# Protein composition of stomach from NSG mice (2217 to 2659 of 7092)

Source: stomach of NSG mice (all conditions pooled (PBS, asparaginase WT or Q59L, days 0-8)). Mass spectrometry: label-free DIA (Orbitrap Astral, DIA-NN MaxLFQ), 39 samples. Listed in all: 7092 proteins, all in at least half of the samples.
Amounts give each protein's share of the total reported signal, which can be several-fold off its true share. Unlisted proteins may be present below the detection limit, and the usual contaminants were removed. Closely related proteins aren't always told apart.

gene name,name,share (ppm)
Coq4,"Ubiquinone biosynthesis protein COQ4 homolog, mitochondrial",58
Col4a6,"Collagen, type IV, alpha 6",58
Dnajb5,DnaJ homolog subfamily B member 5,58
Adh7,All-trans-retinol dehydrogenase [NAD(+)] ADH7,58
Rhot1,Mitochondrial Rho GTPase 1,58
Vasp,Vasodilator-stimulated phosphoprotein,58
Soat1,Sterol O-acyltransferase 1,58
Grk2,Beta-adrenergic receptor kinase 1,58
Tax1bp3,Tax1-binding protein 3,58
Slc30a7,Zinc transporter 7,58
Ccdc22,Coiled-coil domain-containing protein 22,58
Psd4,PH and SEC7 domain-containing protein 4,58
Rragc,Ras-related GTP-binding protein C,58
Csrp2,Cysteine and glycine-rich protein 2,58
Snrpa,U1 small nuclear ribonucleoprotein A,58
Ptgr2,Prostaglandin reductase 2,58
Agrn,Agrin,57
Triobp,TRIO and F-actin-binding protein,57
Myadm,Myeloid-associated differentiation marker,57
Slc39a11,Zinc transporter ZIP11,57
Rbm8a,RNA-binding protein 8A,57
Smurf1,E3 ubiquitin-protein ligase SMURF1,57
Pofut1,GDP-fucose protein O-fucosyltransferase 1,57
Oxr1,Oxidation resistance protein 1,57
Luc7l3,Luc7-like protein 3,57
Kctd12,BTB/POZ domain-containing protein KCTD12,57
Trim25,E3 ubiquitin/ISG15 ligase TRIM25,57
Rhof,Rho-related GTP-binding protein RhoF,57
Thbd,Thrombomodulin,57
Col4a1,Collagen alpha-1(IV) chain,57
Ensa,Alpha-endosulfine,57
Acin1,Apoptotic chromatin condensation inducer in the nucleus,57
Vwa1,von Willebrand factor A domain-containing protein 1,57
Sra1,Steroid receptor RNA activator 1,57
Slc7a5,Large neutral amino acids transporter small subunit 1,57
Msi2,RNA-binding protein Musashi homolog 2,57
Synj2bp,Synaptojanin-2-binding protein,57
Cul1,Cullin-1,57
Sec24d,"SEC24 homolog D, COPII coat complex component",57
Srsf10,Serine/arginine-rich splicing factor 10,57
Ndufaf3,NADH dehydrogenase [ubiquinone] 1 alpha subcomplex assembly factor 3,57
Ap3m1,AP-3 complex subunit mu-1,57
Atxn10,Ataxin-10,57
Tubgcp6,Gamma-tubulin complex component 6,57
Ppp1cc,Serine/threonine-protein phosphatase PP1-gamma catalytic subunit,57
Ccdc124,Coiled-coil domain-containing protein 124,57
Ptrh2,"Peptidyl-tRNA hydrolase 2, mitochondrial",57
Nostrin,Nostrin,56
Rdh7,Retinol dehydrogenase 7,56
Mcm2,DNA replication licensing factor MCM2,56
Dcxr,L-xylulose reductase,56
Sec14l4,SEC14-like protein 4,56
Mthfd1l,"Monofunctional C1-tetrahydrofolate synthase, mitochondrial",56
Hcfc1,Host cell factor 1,56
Vcam1,Vascular cell adhesion protein 1,56
Atp5if1,"ATPase inhibitor, mitochondrial",56
Ociad1,OCIA domain-containing protein 1,56
Hook3,Protein Hook homolog 3,56
Nol3,Nucleolar protein 3,56
Pef1,Peflin,56
Fscn1,Fascin,56
Csnk2a2,Casein kinase II subunit alpha',56
G3bp2,Ras GTPase-activating protein-binding protein 2,56
Wdfy1,WD repeat and FYVE domain-containing protein 1,56
Ddx42,ATP-dependent RNA helicase DDX42,56
Vcpip1,Deubiquitinating protein VCPIP1,56
Tubb4a,Tubulin beta-4A chain,56
Ggct,Gamma-glutamylcyclotransferase,56
Ppih,Peptidyl-prolyl cis-trans isomerase H,56
Vamp2,Vesicle-associated membrane protein 2,56
Rab23,Ras-related protein Rab-23,56
Cwh43,PGAP2-interacting protein,56
Cyp2f2,Cytochrome P450 2F2,56
Aak1,AP2-associated protein kinase 1,56
Ndufaf2,NADH dehydrogenase [ubiquinone] 1 alpha subcomplex assembly factor 2,56
Itgav,Integrin alpha-V,56
Ptp4a2,Protein tyrosine phosphatase type IVA 2,56
Cyp51a1,Lanosterol 14-alpha demethylase,56
Dnajc11,DnaJ homolog subfamily C member 11,56
Atg7,Ubiquitin-like modifier-activating enzyme ATG7,56
Mtnd5,NADH-ubiquinone oxidoreductase chain 5,56
Ecsit,"Evolutionarily conserved signaling intermediate in Toll pathway, mitochondrial",55
Itih2,Inter-alpha-trypsin inhibitor heavy chain H2,55
Myg1,MYG1 exonuclease,55
Pgm2l1,"Glucose 1,6-bisphosphate synthase",55
Usp4,Ubiquitin carboxyl-terminal hydrolase 4,55
Stxbp1,Syntaxin-binding protein 1,55
Mrpl50,Large ribosomal subunit protein mL50,55
Daam1,Disheveled-associated activator of morphogenesis 1,55
Scel,Sciellin,55
Prorsd1,Prolyl-tRNA synthetase associated domain-containing protein 1,55
Rbm47,RNA-binding protein 47,55
Rep15,Rab15 effector protein,55
Magohb,Protein mago nashi homolog 2,55
Nmt2,Glycylpeptide N-tetradecanoyltransferase 2,55
Tns2,Tensin-2,55
Akap1,"A-kinase anchor protein 1, mitochondrial",55
Ptges3,Prostaglandin E synthase 3,55
Gclm,Glutamate--cysteine ligase regulatory subunit,55
Glb1,Beta-galactosidase,55
Nck2,Cytoplasmic protein NCK2,55
Cdk5rap3,CDK5 regulatory subunit-associated protein 3,55
Gopc,Golgi-associated PDZ and coiled-coil motif-containing protein,55
Nudt3,Diphosphoinositol polyphosphate phosphohydrolase 1,55
Mtmr9,Myotubularin-related protein 9,55
Ca5b,"Carbonic anhydrase 5B, mitochondrial",55
Mrps22,Small ribosomal subunit protein mS22,55
Ybx3,Y-box-binding protein 3,55
Dnajc1,DnaJ homolog subfamily C member 1,54
Septin2,Septin-2,54
Fmr1,Fragile X messenger ribonucleoprotein 1,54
Gtf2i,General transcription factor II-I,54
Pkp2,Plakophilin-2,54
Afg1l,AFG1-like ATPase,54
Bles03,UPF0696 protein C11orf68 homolog,54
Fxr2,RNA-binding protein FXR2,54
Ecpas,Proteasome adapter and scaffold protein ECM29,54
Bag6,Large proline-rich protein BAG6,54
Mcfd2,Multiple coagulation factor deficiency protein 2 homolog,54
Bccip,BRCA2 and CDKN1A-interacting protein,54
B4galt1,"Beta-1,4-galactosyltransferase 1",54
Ech1,"Delta(3,5)-Delta(2,4)-dienoyl-CoA isomerase, mitochondrial",54
Cyp20a1,Cytochrome P450 20A1,54
Elac2,Zinc phosphodiesterase ELAC protein 2,54
Csk,Tyrosine-protein kinase CSK,54
Sec16a,Protein transport protein Sec16A,54
Isca2,"Iron-sulfur cluster assembly 2 homolog, mitochondrial",54
Stat5a,Signal transducer and activator of transcription 5A,54
Dkc1,H/ACA ribonucleoprotein complex subunit DKC1,54
Eif2b3,Translation initiation factor eIF2B subunit gamma,54
Mrpl15,Large ribosomal subunit protein uL15m,54
Ddi2,Protein DDI1 homolog 2,54
Golga3,Golgin subfamily A member 3,54
Pir,Pirin,54
Prkaa2,5'-AMP-activated protein kinase catalytic subunit alpha-2,54
Nexn,Nexilin,54
Ccs,Copper chaperone for superoxide dismutase,54
Commd2,COMM domain-containing protein 2,54
Serping1,Plasma protease C1 inhibitor,54
Stx5,Syntaxin-5,54
Mrpl39,Large ribosomal subunit protein mL39,54
Nck1,SH2/SH3 adapter protein Nck1,54
Egfr,Epidermal growth factor receptor,53
Trnt1,"CCA tRNA nucleotidyltransferase 1, mitochondrial",53
Rpl11,Large ribosomal subunit protein uL5,53
Slirp,"SRA stem-loop-interacting RNA-binding protein, mitochondrial",53
Cpsf3,Cleavage and polyadenylation specificity factor subunit 3,53
Adprs,ADP-ribosylhydrolase ARH3,53
Diaph2,Protein diaphanous homolog 2,53
Cfh,Complement factor H,53
Smyd5,Protein-lysine N-trimethyltransferase SMYD5,53
Abhd11,sn-1-specific diacylglycerol lipase ABHD11,53
Hexim1,Protein HEXIM1,53
Mfn1,Mitofusin-1,53
Erc1,ELKS/Rab6-interacting/CAST family member 1,53
Gpat4,Glycerol-3-phosphate acyltransferase 4,53
Prkaa1,5'-AMP-activated protein kinase catalytic subunit alpha-1,53
Lyn,Tyrosine-protein kinase Lyn,53
Pycr2,Pyrroline-5-carboxylate reductase 2,53
Rbm17,Splicing factor 45,53
Golim4,Golgi integral membrane protein 4,53
St14,Suppressor of tumorigenicity 14 protein homolog,53
Dab2,Disabled homolog 2,53
Eps15l1,Epidermal growth factor receptor substrate 15-like 1,53
Klc1,Kinesin light chain 1,53
Hdhd5,Haloacid dehalogenase-like hydrolase domain-containing 5,53
Stam,Signal transducing adapter molecule 1,53
Ctsa,Lysosomal protective protein,53
Myo5a,Unconventional myosin-Va,53
Coq7,"NADPH-dependent 3-demethoxyubiquinone 3-hydroxylase, mitochondrial",53
Hnrnpdl,Heterogeneous nuclear ribonucleoprotein D-like,53
Ccdc93,Coiled-coil domain-containing protein 93,53
Slc2a1,"Solute carrier family 2, facilitated glucose transporter member 1",53
Abcb8,Mitochondrial potassium channel ATP-binding subunit,52
Prmt5,Protein arginine N-methyltransferase 5,52
Pafah2,"Platelet-activating factor acetylhydrolase 2, cytoplasmic",52
Scamp3,Secretory carrier-associated membrane protein 3,52
Endod1,Endonuclease domain-containing 1 protein,52
Sorbs3,Vinexin,52
Eif4g3,Eukaryotic translation initiation factor 4 gamma 3,52
Abcb7,"Iron-sulfur clusters transporter ABCB7, mitochondrial",52
Pdcl3,Phosducin-like protein 3,52
Dhrs11,Dehydrogenase/reductase SDR family member 11,52
Stard5,StAR-related lipid transfer protein 5,52
Cfb,Complement factor B,52
Vbp1,Prefoldin subunit 3,52
Mapre2,Microtubule-associated protein RP/EB family member 2,52
Mrpl58,Large ribosomal subunit protein mL62,52
Pnpla8,Calcium-independent phospholipase A2-gamma,52
Inpp5a,Inositol polyphosphate-5-phosphatase A,52
Supv3l1,"ATP-dependent RNA helicase SUPV3L1, mitochondrial",52
Uba3,NEDD8-activating enzyme E1 catalytic subunit,52
Ap3d1,AP-3 complex subunit delta-1,52
Chordc1,Cysteine and histidine-rich domain-containing protein 1,52
Exoc3,Exocyst complex component 3,52
Mdp1,Magnesium-dependent phosphatase 1,52
Igbp1,Immunoglobulin-binding protein 1,52
Hagh,"Hydroxyacylglutathione hydrolase, mitochondrial",52
Kpna4,Importin subunit alpha-3,52
Dip2b,Disco-interacting protein 2 homolog B,52
Gstm7,Glutathione S-transferase Mu 7,52
Wasl,Actin nucleation-promoting factor WASL,52
Tppp,Tubulin polymerization-promoting protein,52
Tmem63a,Mechanosensitive cation channel TMEM63A,52
Ca13,Carbonic anhydrase 13,51
Ankfy1,Rabankyrin-5,51
Efr3a,Protein EFR3 homolog A,51
Ica1,Islet cell autoantigen 1,51
Dusp3,Dual specificity protein phosphatase 3,51
Ptpn6,Tyrosine-protein phosphatase non-receptor type 6,51
Uba6,Ubiquitin-like modifier-activating enzyme 6,51
Dctn4,Dynactin subunit 4,51
Pdk2,"[Pyruvate dehydrogenase (acetyl-transferring)] kinase isozyme 2, mitochondrial",51
Lemd2,LEM domain-containing protein 2,51
Mrc1,Macrophage mannose receptor 1,51
Capn9,Calpain-9,51
Edc4,Enhancer of mRNA-decapping protein 4,51
Pdk3,"[Pyruvate dehydrogenase (acetyl-transferring)] kinase isozyme 3, mitochondrial",51
Vta1,Vacuolar protein sorting-associated protein VTA1 homolog,51
Rigi,Antiviral innate immune response receptor RIG-I,51
Mrps5,Small ribosomal subunit protein uS5m,51
Nmi,N-myc-interactor,51
Acad11,Acyl-CoA dehydrogenase family member 11,51
Hrg,Histidine-rich glycoprotein,51
Cops8,COP9 signalosome complex subunit 8,51
Amy1,Alpha-amylase 1,51
Cfdp1,Craniofacial development protein 1,51
Tradd,Tumor necrosis factor receptor type 1-associated DEATH domain protein,51
Man2c1,Alpha-mannosidase 2C1,51
Rbm12,RNA-binding protein 12,51
Lrp5,Low-density lipoprotein receptor-related protein 5,51
Arl2,ADP-ribosylation factor-like protein 2,51
Smu1,WD40 repeat-containing protein SMU1,51
Abhd6,Monoacylglycerol lipase ABHD6,50
Arrb1,Beta-arrestin-1,50
Ehmt1,Histone-lysine N-methyltransferase EHMT1,50
Tmed3,Transmembrane emp24 domain-containing protein 3,50
Mup3,Major urinary protein 3,50
Trappc2l,Trafficking protein particle complex subunit 2-like protein,50
Mvk,Mevalonate kinase,50
Icoslg,ICOS ligand,50
Hnrnph3,Heterogeneous nuclear ribonucleoprotein H3,50
Bckdk,Branched-chain alpha-ketoacid dehydrogenase kinase,50
Yipf6,Protein YIPF6,50
Arhgef2,Rho guanine nucleotide exchange factor 2,50
Pml,Protein PML,50
Nt5c2,Cytosolic purine 5'-nucleotidase,50
Slc25a42,Mitochondrial coenzyme A transporter SLC25A42,50
Cers2,Ceramide synthase 2,50
Aamdc,Mth938 domain-containing protein,50
Dhcr24,Delta(24)-sterol reductase,50
Oma1,"Metalloendopeptidase OMA1, mitochondrial",50
Mrpl9,Large ribosomal subunit protein bL9m,50
Kcnq1,Potassium voltage-gated channel subfamily KQT member 1,50
Syp,Synaptophysin,50
Ogt,UDP-N-acetylglucosamine--peptide N-acetylglucosaminyltransferase 110 kDa subunit,50
Herc4,Probable E3 ubiquitin-protein ligase HERC4,50
Pspc1,Paraspeckle component 1,50
Tsnax,Translin-associated protein X,50
Wnk1,Serine/threonine-protein kinase WNK1,50
Tmtc3,Protein O-mannosyl-transferase TMTC3,50
Swap70,Switch-associated protein 70,50
Nek7,Serine/threonine-protein kinase Nek7,50
Exosc10,Exosome complex component 10,50
Stam2,Signal transducing adapter molecule 2,50
Cgref1,Cell growth regulator with EF hand domain protein 1,50
Mon2,Protein MON2 homolog,50
Rars2,"Probable arginine--tRNA ligase, mitochondrial",50
Bcs1l,Mitochondrial chaperone BCS1,50
Deptor,DEP domain-containing mTOR-interacting protein,50
Fnbp1l,Formin-binding protein 1-like,50
Ndufb1,NADH dehydrogenase [ubiquinone] 1 beta subcomplex subunit 1,50
Nrbp2,Nuclear receptor-binding protein 2,50
Clpx,"ATP-dependent clpX-like chaperone, mitochondrial",50
Rab10,Ras-related protein Rab-10,50
Coro1a,Coronin-1A,50
Sin3a,Paired amphipathic helix protein Sin3a,50
Sptlc1,Serine palmitoyltransferase 1,50
Nmt1,Glycylpeptide N-tetradecanoyltransferase 1,50
Rab32,Ras-related protein Rab-32,50
Aldh1a2,Retinal dehydrogenase 2,49
Mrpl30,Large ribosomal subunit protein uL30m,49
Skic2,Superkiller complex protein 2,49
Crabp2,Cellular retinoic acid-binding protein 2,49
Cask,Peripheral plasma membrane protein CASK,49
Wdr36,WD repeat domain 36,49
Lactb2,Endoribonuclease LACTB2,49
Fcgr2,Low affinity immunoglobulin gamma Fc region receptor II,49
Gls,"Glutaminase kidney isoform, mitochondrial",49
Pter,N-acetyltaurine hydrolase,49
Praf2,PRA1 family protein 2,49
Snap29,Synaptosomal-associated protein 29,49
Pam,Peptidyl-glycine alpha-amidating monooxygenase,49
Cyp2d22,Cytochrome P450,49
Icam1,Intercellular adhesion molecule 1,49
Obscn,Obscurin,49
Prpsap2,Phosphoribosyl pyrophosphate synthase-associated protein 2,49
Igf2r,Cation-independent mannose-6-phosphate receptor,49
Pdp1,"[Pyruvate dehydrogenase [acetyl-transferring]]-phosphatase 1, mitochondrial",49
Hdac2,Histone deacetylase 2,49
Arhgef7,Rho guanine nucleotide exchange factor 7,49
Xrn2,5'-3' exoribonuclease 2,49
Snx18,Sorting nexin-18,49
Yipf4,Protein YIPF4,49
Arfip2,Arfaptin-2,49
Snx4,Sorting nexin-4,49
Psen1,Presenilin-1,49
Gfap,Glial fibrillary acidic protein,49
U2surp,U2 snRNP-associated SURP motif-containing protein,49
Prkacb,cAMP-dependent protein kinase catalytic subunit beta,49
Naprt,Nicotinate phosphoribosyltransferase,49
Fv4,Retrovirus-related Env polyprotein from Fv-4 locus,49
Rdh12,Retinol dehydrogenase 12,49
Mri1,Methylthioribose-1-phosphate isomerase,49
Ddx23,Probable ATP-dependent RNA helicase DDX23,49
Mtor,Serine/threonine-protein kinase mTOR,49
Lclat1,Lysocardiolipin acyltransferase 1,48
Arfgap2,ADP-ribosylation factor GTPase-activating protein 2,48
Poglut3,Protein O-glucosyltransferase 3,48
Cstf2,Cleavage stimulation factor subunit 2,48
Sde2,Splicing regulator SDE2,48
Ptbp3,Polypyrimidine tract-binding protein 3,48
Bnipl,Bcl-2/adenovirus E1B 19 kDa-interacting protein 2-like protein,48
Zfr,Zinc finger RNA-binding protein,48
Mrps27,Small ribosomal subunit protein mS27,48
Micu3,"Calcium uptake protein 3, mitochondrial",48
Rwdd1,RWD domain-containing protein 1,48
Plod1,"Procollagen-lysine,2-oxoglutarate 5-dioxygenase 1",48
Mrpl13,Large ribosomal subunit protein uL13m,48
Eipr1,EARP and GARP complex-interacting protein 1,48
Ldah,Lipid droplet-associated hydrolase,48
Ldhd,"Probable D-lactate dehydrogenase, mitochondrial",48
Mrpl22,Large ribosomal subunit protein uL22m,48
Zbtb8os,Protein archease,48
Rcsd1,CapZ-interacting protein,48
Gne,Bifunctional UDP-N-acetylglucosamine 2-epimerase/N-acetylmannosamine kinase,48
Tesc,Calcineurin B homologous protein 3,48
Palm3,Paralemmin-3,48
Ppp6c,Serine/threonine-protein phosphatase 6 catalytic subunit,48
Rusf1,RUS family member 1,48
Rcn1,Reticulocalbin-1,48
H2ac20/Hist2h2aa1,Histone H2A type 2-C,48
Cnot3,CCR4-NOT transcription complex subunit 3,48
Nt5e,5'-nucleotidase,48
Pcp4,Calmodulin regulator protein PCP4,48
Tspan15,Tetraspanin-15,48
Col3a1,Collagen alpha-1(III) chain,48
Safb,Scaffold attachment factor B1,48
Ap1s3,AP-1 complex subunit sigma-3,48
Enpp4,Bis(5'-adenosyl)-triphosphatase enpp4,48
Prune1,Exopolyphosphatase PRUNE1,48
Afg3l1,Mitochondrial inner membrane m-AAA protease component AFG3L1,48
Il36g,Interleukin-36 gamma,48
Trim2,Tripartite motif-containing protein 2,48
Faf1,FAS-associated factor 1,48
Art3,Ecto-ADP-ribosyltransferase 3,48
Marcksl1,MARCKS-related protein,48
Mettl26,Methyltransferase-like 26,48
Phpt1,14 kDa phosphohistidine phosphatase,47
Cyrib,CYFIP-related Rac1 interactor B,47
Lsm12,Protein LSM12,47
Golga7,Golgin subfamily A member 7,47
Gapvd1,GTPase-activating protein and VPS9 domain-containing protein 1,47
Abhd10,"Palmitoyl-protein thioesterase ABHD10, mitochondrial",47
Lrrc1,Leucine-rich repeat-containing protein 1,47
Ccar1,Cell division cycle and apoptosis regulator protein 1,47
Tubb3,Tubulin beta-3 chain,47
Hspbp1,Hsp70-binding protein 1,47
Efl1,Elongation factor-like GTPase 1,47
Fah,Fumarylacetoacetase,47
Mrpl28,Large ribosomal subunit protein bL28m,47
Pkn2,Serine/threonine-protein kinase N2,47
Mrpl24,Large ribosomal subunit protein uL24m,47
Irgq,Immunity-related GTPase family Q protein,47
Ppp1r1b,Protein phosphatase 1 regulatory subunit 1B,47
Coq10a,"Coenzyme Q-binding protein COQ10 homolog B, mitochondrial",47
Nbea,Neurobeachin,47
Stk3,Serine/threonine-protein kinase 3,47
Adhfe1,"Hydroxyacid-oxoacid transhydrogenase, mitochondrial",47
Mrpl40,Large ribosomal subunit protein mL40,47
Smpdl3a,Cyclic GMP-AMP phosphodiesterase SMPDL3A,47
Trip10,Cdc42-interacting protein 4,47
Sntg2,Gamma-2-syntrophin,47
Plbd1,Phospholipase B-like 1,47
Prkg1,cGMP-dependent protein kinase 1,47
Mtmr1,Phosphatidylinositol-3-phosphate phosphatase MTMR1,47
Sumo1,Small ubiquitin-related modifier 1,47
Mucl3,Mucin-like protein 3,47
Neu1,Sialidase-1,47
Hspa12a,Heat shock 70 kDa protein 12A,47
Exoc4,Exocyst complex component 4,47
Syngr3,Synaptogyrin-3,47
Sp100,Nuclear autoantigen Sp-100,47
Os9,Protein OS-9,47
Pde6d,"Retinal rod rhodopsin-sensitive cGMP 3',5'-cyclic phosphodiesterase subunit delta",47
Arfgap3,ADP-ribosylation factor GTPase-activating protein 3,47
Ddx39a,ATP-dependent RNA helicase DDX39A,46
Echdc3,"Enoyl-CoA hydratase domain-containing protein 3, mitochondrial",46
Snrnp40,U5 small nuclear ribonucleoprotein 40 kDa protein,46
Col6a4,Collagen alpha-4(VI) chain,46
Brk1,Protein BRICK1,46
Aass,"Alpha-aminoadipic semialdehyde synthase, mitochondrial",46
Cdc42ep1,Cdc42 effector protein 1,46
Tnpo3,Transportin-3,46
Pgm3,Phosphoacetylglucosamine mutase,46
Snrpb,Small nuclear ribonucleoprotein-associated protein B,46
Micu2,"Calcium uptake protein 2, mitochondrial",46
Psmf1,Proteasome inhibitor PI31 subunit,46
Mapk13,Mitogen-activated protein kinase 13,46
Emc8,ER membrane protein complex subunit 8,46
Trappc1,Trafficking protein particle complex subunit 1,46
Lsm2,U6 snRNA-associated Sm-like protein LSm2,46
Dock1,Dedicator of cytokinesis protein 1,46
Slc38a10,Solute carrier family 38 member 10,46
Hebp1,Heme-binding protein 1,46
Trip6,Thyroid receptor-interacting protein 6,46
Larp4b,La-related protein 4B,46
Pcyox1l,Prenylcysteine oxidase 1-like,46
Eif1ax,"Eukaryotic translation initiation factor 1A, X-chromosomal",46
Bet1l,BET1-like protein,46
Ncstn,Nicastrin,46
Actr10,Actin-related protein 10,46
Acbd5,Acyl-CoA-binding domain-containing protein 5,46
Pgk2,Phosphoglycerate kinase 2,46
Acot11,Acyl-coenzyme A thioesterase 11,46
Htatsf1,17S U2 SnRNP complex component HTATSF1,46
Tbc1d10a,TBC1 domain family member 10A,46
Lmbrd2,G-protein coupled receptor-associated protein LMBRD2,46
Nmes1,Normal mucosa of esophagus-specific gene 1 protein,46
Ralgapb,Ral GTPase-activating protein subunit beta,46
Yipf3,Protein YIPF3,46
Ssh3,Protein phosphatase Slingshot homolog 3,46
Psmb10,Proteasome subunit beta type-10,46
Smarca5,SWI/SNF-related matrix-associated actin-dependent regulator of chromatin subfamily A member 5,46
Lamtor3,Ragulator complex protein LAMTOR3,46
Elapor1,Endosome/lysosome-associated apoptosis and autophagy regulator 1,46
Gsk3b,Glycogen synthase kinase-3 beta,46
Plekhf1,Pleckstrin homology domain-containing family F member 1,46
Osgep,tRNA N6-adenosine threonylcarbamoyltransferase,46
Cnp,"2',3'-cyclic-nucleotide 3'-phosphodiesterase",46
Lxn,Latexin,46
Hnrnpll,Heterogeneous nuclear ribonucleoprotein L-like,46
Ptk2,Focal adhesion kinase 1,46